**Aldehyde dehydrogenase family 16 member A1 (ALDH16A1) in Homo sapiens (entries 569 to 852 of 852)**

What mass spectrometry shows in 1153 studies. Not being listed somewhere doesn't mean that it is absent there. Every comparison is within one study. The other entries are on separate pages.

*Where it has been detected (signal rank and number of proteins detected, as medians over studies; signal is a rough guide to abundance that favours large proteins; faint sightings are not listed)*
hepatic progenitor cells: no. 1900 of 3400 (1 study)
trophectoderm-like cells: no. 3100 of 8600 (1 study)
glomerulus: no. 1800 of 2900 (2 studies, 1300 to 2300)
H1299 cells: no. 2800 of 7300 (3 studies, 1400 to 3900)
prefrontal cortex: no. 3100 of 8500 (1 study)
VCaP cells: no. 2600 of 6300 (2 studies, 2300 to 2900)
MDA-MB-231-LM2 cells: no. 2500 of 5600 (1 study)
KGN cells: no. 2100 of 4100 (3 studies, 1800 to 2600)
transplanted colon organoids: no. 2300 of 4700 (1 study)
BE(2)-C cells: no. 2900 of 7400 (1 study)
urothelial cells: no. 2900 of 7500 (1 study)
dermal microvascular endothelial cells: no. 2700 of 6700 (2 studies, 2700 to 2800)
podocytes: no. 1700 of 2400 (1 study)
HFF-1 cells (Homo sapiens with Monkeypox virus): no. 1900 of 3000 (1 study)
nasal mucosa: no. 2100 of 4000 (1 study)
femoral artery: no. 2000 of 3600 (1 study)
placental villi (Homo sapiens with Zika virus): no. 1900 of 3200 (1 study)
WaGa cells (Homo sapiens with Merkel cell polyomavirus): no. 2200 of 4200 (1 study)
osteosarcoma cells: no. 2900 of 7100 (1 study)
HFF-1 cells: no. 2500 of 5400 (3 studies, 2300 to 3400)
BxPC-3 cells: no. 2000 of 3300 (3 studies, 1500 to 2000)
Capan-2 cells: no. 2100 of 3700 (2 studies, 1400 to 2800)
Caki-2 cells: no. 2000 of 3300 (1 study)
Flp-In T-REx 293 cells: no. 3100 of 8300 (1 study)
OVCAR-3 cells: no. 3200 of 8700 (2 studies, 3100 to 3300)
prostate cancer cells: no. 3200 of 8400 (2 studies, 2000 to 4300)
NCH82 cells: no. 1800 of 2600 (1 study)
iPSC-derived cardioids: no. 2300 of 4600 (1 study)
esophageal epithelium: no. 1700 of 2500 (1 study)
CD8+ CAR-T cells: no. 2800 of 6400 (1 study)
3D bone model: no. 2000 of 3300 (1 study)
ARPE-19 cells: no. 2800 of 6600 (2 studies, 2600 to 3000)
Hs 578T cells: no. 2600 of 5500 (1 study)
hepatocyte spheroids: no. 2000 of 3400 (2 studies, 1900 to 2200)
brain organoids (Homo sapiens with Oropouche virus): no. 2500 of 5200 (1 study)
HCT116 cells: no. 2700 of 6000 (25 studies, middle half 2100 to 3200)
brown adipocytes: no. 1900 of 3100 (1 study)
kidney organoids: no. 2200 of 3800 (2 studies, 1600 to 2700)
HMC3 cells: no. 3200 of 8100 (2 studies, 1600 to 4700)
iris: no. 1900 of 2800 (1 study)
PLB-985 cells: no. 2700 of 5900 (1 study)
TT cells: no. 3200 of 8100 (1 study)
heart left ventricle: no. 2900 of 6800 (2 studies, 2500 to 3300)
cardiac organoids: no. 2600 of 5200 (2 studies, 2000 to 3100)
451Lu cells: no. 2200 of 4000 (1 study)
DU145 cells: no. 2800 of 6200 (2 studies)
EGI-1 cells: no. 2700 of 5800 (1 study)
mesenchymal stem cells: no. 3000 of 6900 (2 studies, 1700 to 4300)
myocardium: no. 2800 of 6000 (1 study)
KG-1 cells: no. 2800 of 6000 (1 study)
T-ALL cells: no. 3100 of 7500 (1 study)
OV81.2 cells: no. 3100 of 7200 (1 study)
cardiac microtissue: no. 2100 of 3300 (1 study)
entorhinal cortex: no. 2500 of 4800 (1 study)
HUVEC-CS cells: no. 2800 of 5900 (1 study)
double-positive cells: no. 2800 of 5800 (1 study)
C-28/I2 cells: no. 2200 of 3800 (1 study)
germinal vesicle oocytes: no. 2800 of 6000 (1 study)
D283 Med cells: no. 3600 of 9600 (1 study)
pluripotent stem cells: no. 2800 of 5600 (1 study)
retinal pigment epithelium: no. 3100 of 7100 (1 study)
HFFF2 cells (Homo sapiens with Human betaherpesvirus 5): no. 3000 of 6800 (1 study)
bladder cancer cell lines: no. 2600 of 4900 (1 study)
SKOV3-IP1 cells: no. 2900 of 6300 (1 study)
DKFZ-BT66 cells: no. 2800 of 5700 (1 study)
CD4+ CAR-T cells: no. 2700 of 5100 (1 study)
SK-MEL-147 cells: no. 3300 of 8000 (1 study)
glioblastoma tumor: no. 2100 of 3100 (1 study)
tumor pericytes: no. 2800 of 5600 (1 study)
iPSC-derived cortical neurons: no. 2800 of 5500 (2 studies, 2500 to 3000)
GAMG cells: no. 3100 of 7000 (2 studies, 2800 to 3500)
cytotrophoblast progenitor cells: no. 2000 of 2900 (1 study)
aortic smooth muscle cells: no. 2700 of 5300 (1 study)
MKL-1 cells (Homo sapiens with Merkel cell polyomavirus): no. 2400 of 3900 (1 study)
ECRF24 cells: no. 2200 of 3300 (1 study)
bone marrow mesenchymal progenitor cells: no. 2200 of 3500 (1 study)
lung microvascular endothelial cells: no. 2600 of 4600 (1 study)
HaCaT cells (Homo sapiens with Human alphaherpesvirus 1): no. 3100 of 6600 (1 study)
Expi293F cells: no. 2200 of 3400 (1 study)
HSB-2 cells: no. 2200 of 3300 (1 study)
high-grade glioma: no. 2600 of 4600 (1 study)
Huh7 xenograft tumor (Homo sapiens with Mus musculus): no. 2600 of 4400 (1 study)
hepatocyte-like cells: no. 2200 of 3300 (1 study)
PEO1 cells: no. 3100 of 6300 (1 study)
brain: no. 2900 of 5700 (2 studies, 2900 to 3000)
NCI-H1568 cells: no. 3300 of 7200 (1 study)
pluripotent stem cell-derived neurons: no. 2500 of 4100 (1 study)
SK-N-BE(2)-C cells: no. 2700 of 4700 (1 study)
SK-MEL-239 cells: no. 2700 of 4700 (1 study)
limbal epithelial stem cells: no. 2500 of 4100 (1 study)
T24 cells: no. 3000 of 5700 (3 studies, 1100 to 3000)
astrocytes: no. 2500 of 4000 (2 studies, 1500 to 3500)
OMM2.3 cells: no. 2300 of 3300 (1 study)
HFFF-TERT fibroblasts (Homo sapiens with human cytomegalovirus): no. 3000 of 5800 (1 study)
SW480 and SW620 cells: no. 2400 of 3700 (1 study)
NCI-H1975 cells: no. 3600 of 7900 (1 study)
PeTa cells: no. 2400 of 3700 (1 study)
valve interstitial cells: no. 3500 of 7600 (1 study)
BeWo b30 cells: no. 2500 of 4000 (1 study)
LNCaP cells: no. 3200 of 6100 (6 studies, 1500 to 4300)
hippocampus: no. 2800 of 4800 (3 studies, 1500 to 3100)
white matter: no. 3000 of 5200 (2 studies, 2200 to 3700)
paraganglioma: no. 2400 of 3500 (1 study)
KYSE-270 cells: no. 3800 of 8300 (1 study)
right atrial appendage: no. 2600 of 3900 (1 study)
RC-K8 cells: no. 3700 of 7800 (1 study)
heart: no. 2700 of 4400 (1 study)
lung adenocarcinoma cells: no. 3500 of 7100 (2 studies, 3100 to 3900)
U-87 MG cells: no. 3600 of 7400 (3 studies, 2000 to 4300)
BLM cells: no. 3700 of 7700 (1 study)
neurons: no. 3200 of 5800 (1 study)
LNCaP AI cells: no. 3400 of 6700 (1 study)
HFFF2 cells: no. 3400 of 6700 (1 study)
patient-derived glioblastoma cells: no. 2700 of 4100 (1 study)
carotid atherosclerotic plaque: no. 2900 of 4400 (1 study)
IMR-90 cells: no. 3700 of 7500 (1 study)
left ventricle: no. 3400 of 6200 (3 studies, 2200 to 3800)
temporal artery: no. 2800 of 4200 (1 study)
H441 cells: no. 3900 of 7700 (2 studies, 3600 to 4100)
colon cancer cells: no. 3500 of 6100 (1 study)
proximal tubular epithelial cells: no. 3600 of 6400 (1 study)
KM12SM cells: no. 3800 of 6700 (1 study)
interventricular septum: no. 3400 of 5400 (1 study)
substantia nigra: no. 3400 of 5200 (1 study)
NCI-H23 cells: no. 3700 of 6100 (2 studies, 1800 to 5600)
HFF-1 cells (Homo sapiens with Human betaherpesvirus 5): no. 3400 of 5100 (1 study)
JJN-3 cells: no. 4400 of 8400 (1 study)
iPSC-derived midbrain dopaminergic neurons: no. 4000 of 6800 (2 studies, 3800 to 4100)
PANC-1 cells: no. 4300 of 7800 (3 studies, 3700 to 4500)
astrocytes (Homo sapiens with Severe acute respiratory syndrome coronavirus 2): no. 3600 of 5600 (1 study)
testis: no. 3700 of 5700 (1 study)
astrocytes (Homo sapiens with Human immunodeficiency virus 1 with Severe acute respiratory syndrome coronavirus 2): no. 3700 of 5600 (1 study)
HCT-15 cells: no. 3700 of 5400 (1 study)
mammary xenograft tumor (Homo sapiens with Mus musculus): no. 4800 of 8100 (1 study)
blastocyst: no. 4000 of 5800 (1 study)
metastatic pancreatic ductal adenocarcinoma tumor: no. 4500 of 7000 (1 study)
NCI-H660 cells: no. 5300 of 9500 (1 study)
OV231 cells: no. 4700 of 7200 (1 study)

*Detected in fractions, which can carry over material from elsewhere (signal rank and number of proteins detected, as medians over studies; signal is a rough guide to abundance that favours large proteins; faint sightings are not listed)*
red blood cells, membranes: no. 120 of 770 (2 studies, 110 to 130)
DiFi cells, extracellular nanoparticles: no. 210 of 1300 (1 study)
hippocampus, RIPA buffer extract: no. 440 of 4200 (1 study)
keratinocytes, integrin adhesion complexes: no. 270 of 1500 (1 study)
MIHA cells, extracellular vesicles: no. 340 of 1800 (1 study)
HEK293T cells, extracellular vesicles: no. 410 of 2100 (2 studies)
PLB-985 cells, extracellular vesicles (Homo sapiens with Aspergillus fumigatus): no. 340 of 1500 (1 study)
PLB-985 cells, extracellular vesicles: no. 340 of 1400 (1 study)
RL95-2 cells, extracellular vesicles: no. 340 of 1400 (1 study)
breast adipose tissue, extracellular vesicles: no. 450 of 2300 (1 study)
MDA-MB-231 cells, extracellular vesicles: no. 420 of 1900 (3 studies, 270 to 510)
breast fibroblasts, extracellular vesicles: no. 320 of 1100 (1 study)
Jurkat cells, extracellular vesicles: no. 780 of 4100 (2 studies, 330 to 1200)
U937 cells, culture medium: no. 570 of 2100 (1 study)
fibroblasts, cytosol: no. 970 of 6100 (1 study)
fibroblasts, cytosol (Homo sapiens with Murine respirovirus): no. 1000 of 5900 (1 study)
metastatic melanoma tissue, extracellular vesicles: no. 1000 of 6000 (1 study)
MDA-MB-468 cells, culture medium: no. 680 of 2400 (1 study)
SW480 cells, culture medium: no. 990 of 5100 (1 study)
HNSCC cell lines, culture medium: no. 800 of 3000 (1 study)
AMO-1 cells, cell surface: no. 840 of 3300 (1 study)
vascular smooth muscle cells, extracellular vesicles: no. 920 of 3900 (1 study)
MOLM-14 cells, extracellular vesicles: no. 790 of 2800 (1 study)
liver, microsomes: no. 970 of 3800 (1 study)
HBEC34-KT cells, culture medium: no. 1200 of 5000 (1 study)
BEAS-2B cells, cytoplasm: no. 1100 of 3800 (1 study)
MDA-MB-231 cells, cytosol: no. 1200 of 4200 (1 study)
K562 cells, NP-40-soluble fraction: no. 1400 of 5400 (1 study)
kidney organoids, cellular fraction: no. 1200 of 4100 (1 study)
cerebral cortex, microvessels: no. 1500 of 6100 (1 study)
foreskin fibroblasts, cytoplasm: no. 1600 of 5900 (1 study)
LS1034 cells, culture medium: no. 1600 of 5700 (1 study)
IMR-90 cells, insoluble fraction: no. 1900 of 7300 (1 study)
engineered vascular tissue, soluble extract: no. 2400 of 8100 (1 study)

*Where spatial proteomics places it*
cytosol: NCI-H1568 cells, NCI-H1975 cells, NCI-H2009 cells, HEK293 cells, THP-1 cells, iNeurons
high-density nucleosol, including ribosome: HCC827 cells, NCI-H322 cells

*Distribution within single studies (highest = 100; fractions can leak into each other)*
PC-3 cells 100, ABC-1 cells 17, RERF-LC-KJ cells 6
HCC1419 cells 100, BT-20 cells 97, T47D cells 76, MCF7 cells 69, down to SUM149PT cells 48
MDA-MB-453 cells 100, MDA-MB-468 cells 87, MDA-MB-231 cells 79, SUM185PE cells 67, down to HCC1599 cells 45
BT-20 cells 100, MCF7 cells 41, MDA-MB-415 cells 28, T47D cells 5, down to HCC1937 cells 2
SET-2 cells 100, EOL-1 cells 91, MOLM-13 cells 79, U-937 cells 70, down to HL-60 cells 13
A375 cells 100, SH-4 cells 67, G-361 cells 64, RPMI-7951 cells 51, down to SK-MEL-3 cells 36
COR-L24 cells 100, SU.86.86 cells 60, TT cells 50, KYSE-270 cells 32
CAL-33 cells 100, SK-N-AS cells 96, Jurkat cells 53, HEK293T cells 39
stromal vascular fraction 100, white adipose tissue 84, adipocytes 50
RPE1 cells 100, U2OS cells 63, HCT116 cells 46, HEK293T cells 46
Hep3B cells 100, PLC/PRF/5 cells 82, SNU-182 cells 81, HepG2 cells 57, down to HuH-6 cells 15
A431 cells 100, NCI-H2030 cells 89, SK-MEL-2 cells 77, K562 cells 73, down to Jurkat cells 25
MIA PaCa-2 cells 100, AsPC-1 cells 86, Panc 10.05 cells 76, SW1990 cells 74, down to PANC-1 cells 14
Hep3B cells 100, PLC/PRF/5 cells 82, SNU-182 cells 81, HepG2 cells 57, down to Huh-6 cells 15
KURAMOCHI cells 100, SK-OV-3 cells 71, NIH:OVCAR-3 cells 66, OVSAHO cells 59, down to ES-2 cells 41
red blood cells 100, reticulocytes 62, bone marrow reticulocytes 18
fractions of neural stem cells: cytosol 100, whole 88, nucleus 27
MOLM-16 cells 100, NOMO-1 cells 72, K562 cells 22
MDA-MB-231 cells 100, MCF10A cells 62, BT-549 cells 11
fractions of HEK293T cells: REEP5-positive ER membrane vesicles 100, microsomes 94, whole 46

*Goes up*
dBET6-resistant vs parental, in human A1847 ovarian cancer cells: 1.8-fold (n=4)
osteogenic induction for 14 days vs growth medium (day 0), mock control cells, in human ASC/TERT1 adipose-derived mesenchymal stem cells carrying an empty vector: 1.9-fold (n=3)
osteogenic induction for 14 days vs growth medium (day 0), control shRNA cells, in human ASC/TERT1 adipose-derived mesenchymal stem cells carrying a control shRNA vector: 1.8-fold (n=3)
SARS-CoV-2 infection (24 h) vs mock, in human Calu-3 cells: 1.6-fold (n=3)
hESC-macrophage engraftment vs no macrophages, day 3, in engineered cardiac microtissues from human embryonic stem cell-derived cardiomyocytes and fibroblasts: 1.6-fold (n=7)
rosiglitazone vs solvent control, in adipocytes differentiated in culture from stromal vascular fraction cells of human subcutaneous adipose tissue: 1.5-fold (n=7)
MRPS27 knockout vs wild type, in human HEK293 cells: 1.7-fold (n=4)
day 8 vs day 0 of neuronal differentiation, in H9 human embryonic stem cells differentiating into induced neurons by NGN2 induction: 1.5-fold (n=2)
day 10 vs day 0 of neuronal differentiation, in H9 human embryonic stem cells differentiating into induced neurons by NGN2 induction: 1.3-fold (n=2)
iPSC 201B7 vs parental dermal fibroblasts, in human induced pluripotent stem cells 201B7 vs human dermal fibroblasts HDF1388 in culture: 1.5-fold (n=3)
aneurysm tissue without thrombus vs control aorta, in infrarenal abdominal aorta tissue from human adults: 2.2-fold (n=5)
long-term estrogen-deprived (LTED) cells in their own estrogen-free medium vs parental cells in normal medium, in human MCF7 breast cancer cells: 1.6-fold (n=3)
cisplatin-resistant vs cisplatin-sensitive, in human MDA-MB-231 triple-negative breast cancer cells: 1.5-fold (n=3)
100 nM crenolanib vs DMSO control, in extracellular vesicles secreted by human MOLM-14 acute myeloid leukemia cells: 1.3-fold (n=3)
10 nM crenolanib plus 50 nM HPI-1 vs DMSO control, in extracellular vesicles secreted by human MOLM-14 acute myeloid leukemia cells: 1.3-fold (n=3)
day 21 neural stem cells vs day 0 iPSCs, in 3D neural stem cell spheroids derived from human SBAD2 iPSCs by neural induction vs human SBAD2 induced pluripotent stem cells: 2-fold (n=5)
signet ring carcinoma cells vs non-cancerous epithelial cells, in laser-microdissected cells from formalin-fixed prostate tissue of a patient with signet ring cell carcinoma: 3.3-fold (n=3)
doxycycline-induced EWSR1-FLI1 knockdown vs untreated, in human RD-ES Ewing sarcoma cells with doxycycline-inducible EWSR1-FLI1 shRNA: 2.4-fold (n=3)
formic acid vs water resuspension of the pellet, in proteinase K-resistant amyloid-enriched pellet from human RT4 bladder cancer cells: 3.2-fold (n=3)
periprosthetic joint infection vs non-infectious arthroplasty failure, in sonicate fluid from arthroplasty components removed at revision surgery from people: 1.8-fold (n=24)
reconditioning with whole blood vs decellularized, in tissue-engineered human veins: 1.9-fold (n=15)

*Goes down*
EBV infection (2 days) vs uninfected, in primary B cells isolated from human peripheral blood and cultured: 1.5-fold (n=3)
EBV infection (4 days) vs uninfected, in primary B cells isolated from human peripheral blood and cultured: 1.6-fold (n=3)
EBV infection (7 days) vs uninfected, in primary B cells isolated from human peripheral blood and cultured: 1.8-fold (n=3)
EBV infection (14 days) vs uninfected, in primary B cells isolated from human peripheral blood and cultured: 1.9-fold (n=3)
EBV infection (28 days) vs uninfected, in primary B cells isolated from human peripheral blood and cultured: 2-fold (n=3)
50 µM morphine (24 h) vs untreated, in extracellular vesicles released by primary human brain microvascular endothelial cells grown in culture: 2-fold (n=3)
BT-549 triple-negative breast cancer cells vs non-tumorigenic MCF-10A cells, in human BT-549 breast cancer cells vs human MCF-10A breast epithelial cells: 5.8-fold (n=9)
cortical organoids (IDMA medium) vs undifferentiated iPSCs, in 10-week cortical organoids differentiated from human induced pluripotent stem cells vs human induced pluripotent stem cells (UCLiOO017-A-1 line): 2.5-fold (n=3)
cortical organoids (BrainPhys medium) vs undifferentiated iPSCs, in 10-week cortical organoids differentiated from human induced pluripotent stem cells vs human induced pluripotent stem cells (UCLiOO017-A-1 line): 2.6-fold (n=3)
3D bioreactor vs 2D plate culture, exomeres, in conditioned medium of human DiFi colorectal cancer cells: 3-fold (n=3)
eosinophilic esophagitis vs healthy control, in esophageal epithelial biopsies from adults: 1.7-fold (n=10)
BRG1 knockout after 8 months vs early time point, in human HCT116 colorectal cancer cells: 1.5-fold (n=2)
chronic heat stress 39 °C for 1 day vs 37 °C, wild type, in human HEK293T cells: 1.6-fold (n=3)
chronic heat stress 39 °C for 4 days vs 37 °C, wild type, in human HEK293T cells: 1.8-fold (n=3)
TSPAN3 overexpression vs CD63 overexpression, in extracellular vesicles from human HEK-293T cells: 1.9-fold (n=3)
Torin2 (24 h) vs DMSO, in human HMC3 microglial cells: 1.9-fold (n=3)
Ngn2-induced neurons (18 days) vs hiPSCs, in human hiPSC-derived Ngn2-induced neurons vs human hiPSCs: 2.8-fold (n=2)
day 40 neurons vs undifferentiated iPSCs, in human iPSC-derived NGN2-induced glial-free excitatory neurons (igNeurons) differentiated from iPSCs: 1.6-fold (n=3)
day 60 vs day 5 of maturation, cTnC D65A mutant, in human iPSC-derived cardiomyocytes: 4.3-fold (n=3)
day 21 of neuronal differentiation vs undifferentiated iPSCs, in human KOLF2.1J iPSCs differentiated into neurons in culture: 1.8-fold (n=5)
day 28 of neuronal differentiation vs undifferentiated iPSCs, in human KOLF2.1J iPSCs differentiated into neurons in culture: 2.3-fold (n=5)
day 4 of differentiation vs day 0 iPSCs, in human Ff-I01 iPSCs differentiated into hepatocyte-like cells in 2D culture: 1.4-fold (n=2)
day 7 of differentiation vs day 0 iPSCs, in human Ff-I01 iPSCs differentiated into hepatocyte-like cells in 2D culture: 1.6-fold (n=3)
day 9 of differentiation vs day 0 iPSCs, in human Ff-I01 iPSCs differentiated into hepatocyte-like cells in 2D culture: 1.4-fold (n=3)
day 11 of differentiation vs day 0 iPSCs, in human Ff-I01 iPSCs differentiated into hepatocyte-like cells in 2D culture: 1.8-fold (n=3); this study has 3 more such comparisons
LNCaP prostate cancer cells vs benign RWPE-1 cells, both in MEM, in human LNCaP prostate cancer cells vs human RWPE-1 benign prostate epithelial cells: 3.1-fold (n=3)
fibrotic honeycomb airways vs non-fibrotic control airways, in airway cells laser-microdissected from human lung tissue sections: 1.8-fold (n=6)
human plasma-like medium vs conventional DMEM, both in 2D culture, in human MCF-7 breast cancer cells: 1.6-fold (n=4)
tamoxifen-resistant (TAMR) vs parental, both serum-starved and unstimulated, in human MCF7 breast cancer cells: 1.5-fold (n=3)
PC3 prostate cancer cells vs benign RWPE-1 cells, both in MEM, in human PC3 prostate cancer cells vs human RWPE-1 benign prostate epithelial cells: quantified only in RWPE-1 MEM (n=3)
STAU1 knockdown vs control, in human RD embryonal rhabdomyosarcoma cells: 1.6-fold (n=3)
differentiated vs undifferentiated, wild type, in human SH-SY5Y neuroblastoma cells: 2-fold (n=3)
differentiation for 10 days vs undifferentiated, wild type, in human SH-SY5Y neuroblastoma cells: 1.6-fold (n=3)
500 nM decitabine vs untreated, in human SKOV3-IP1 ovarian cancer cells: 1.6-fold (n=3)
oxaliplatin vs untreated, both with scramble siRNA, in human SW620 colorectal cancer cells: quantified only in siScramble (n=3)
chronic vs acute stimulation at day 8, in in vitro stimulated primary human T cells: 2.7-fold (n=3)
day 90 vs day 60, in intact dorsal forebrain-enriched telencephalic organoids grown from human H9 embryonic stem cells: 1.4-fold (n=3)
TNF plus Smac mimetic plus IDN-6556 (3 h) vs untreated, in culture supernatant of human U937 cells: 1.7-fold (n=4)
TA shRNA knockdown vs wild type (10 days), in human WaGa Merkel cell carcinoma cells: 1.7-fold (n=3)

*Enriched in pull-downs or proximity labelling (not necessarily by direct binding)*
Sid bait pull-down vs resin without bait, untreated cells, in Sid-bait resin pull-downs from human cultured cells: 6.7-fold (n=3)
HA-tagged VCP pull-down vs empty-vector control pull-down, mock-infected, in anti-HA pull-downs from human Huh7.5 hepatoma cells: 6.3-fold (n=5)
CEP63 pull-down vs no-antibody control, DMSO-treated, in centrosome-bait immunoprecipitates from iPSC-derived human neural stem cells (day 15): quantified only in CEP63 DMSO (n=4)
EV RNA-tagged pull-down vs control, 3 h co-incubation, in RNA-binding protein pull-downs from human Jurkat T cells co-incubated with EVs from RBE cells: 3.4-fold (n=3)
GFP-WDR34 full-length pull-down vs GFP alone, in anti-GFP pull-downs from human hTERT-RPE1 WDR34-knockout cells stably expressing GFP-tagged proteins: 2.7-fold (n=2)
CDK11 pull-down vs rabbit IgG, DMSO-treated cells, in pull-downs from nuclear and chromatin lysates of human THP-1 cells: quantified only in CDK11 DMSO (n=3)

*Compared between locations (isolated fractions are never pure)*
primary adipocytes vs stromal vascular fraction, in Homo sapiens: 2-fold lower (n=7)
immune-enriched vs tumor-enriched cellular neighborhood, in archival FFPE triple-negative breast cancer tissue, laser-microdissected cellular neighborhoods: 1.6-fold higher (n=4)
nucleus vs cytosol, resting cells, in Homo sapiens CD4+ T cells: 3.2-fold lower (n=3)
membrane/organelle fraction vs cytosol, resting cells, in Homo sapiens CD4+ T cells: 3.1-fold lower (n=3)
supermeres vs extracellular vesicle pellet, 2D culture, in conditioned medium of human DiFi colorectal cancer cells: quantified only in EV pellet 2D (n=3)
exomeres vs extracellular vesicle pellet, 3D culture, in conditioned medium of human DiFi colorectal cancer cells: 3.4-fold lower (n=3)
supermeres vs extracellular vesicle pellet, 3D culture, in conditioned medium of human DiFi colorectal cancer cells: quantified only in EV pellet 3D (n=3)
fibroblastic foci vs IPF alveoli, in laser-capture microdissected formalin-fixed lung tissue from humans: 1.9-fold lower (n=12)
nuclear vs cytoplasmic fraction, mock-infected, in Homo sapiens foreskin fibroblasts: 5.8-fold lower (n=3)
immortalized HCMEC/D3 cells vs primary HBMVEC, in Homo sapiens: 2.1-fold lower (n=3)
nuclear fraction vs cytoplasmic fraction, in Homo sapiens HEK293F cells: 3.3-fold lower (n=4)
microsomes vs cell lysate, in human HEK293T cells expressing cleavable epitope-tagged REEP5: 1.8-fold higher (n=3)
hepatic stellate cells vs hepatocytes, in Homo sapiens: 2.5-fold lower (n=3)
HUVECs vs iPSCs, in Homo sapiens: 1.9-fold higher (n=3)
neurites vs somata, wild-type ZNF804A, in Homo sapiens iPSC-derived cortical neurons: 2.3-fold higher (n=5)
KURAMOCHI vs OVSAHO cells, in Homo sapiens: 1.7-fold higher (n=6)
KURAMOCHI vs CAOV3 cells, in Homo sapiens: 2-fold higher (n=6)
monocytes vs CD8+ T cells, in Homo sapiens: 1.6-fold higher (n=4)
nucleus vs whole cell input, in human neural stem cells: 3.2-fold lower (n=4)
nucleus vs cytosol, in human neural stem cells: 3.5-fold lower (n=4)
hSYN1::dTomato+ neurons vs SOX2::EGFP+ progenitors at day 40, in Homo sapiens: 2.1-fold lower (n=3)
islets vs exocrine tissue, non-pregnant, in Homo sapiens: 1.5-fold lower (n=6)
RKO cells vs iPSCs, in Homo sapiens: 1.5-fold lower (n=3)

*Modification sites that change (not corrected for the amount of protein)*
Y482 tyrosine phosphorylation (Q8IZ83): 3-IB-PP1 (15 min) vs DMSO, in human TMD8 B-cell lymphoma cells expressing analog-sensitive CSK-T266G: 1.7-fold lower (n=2)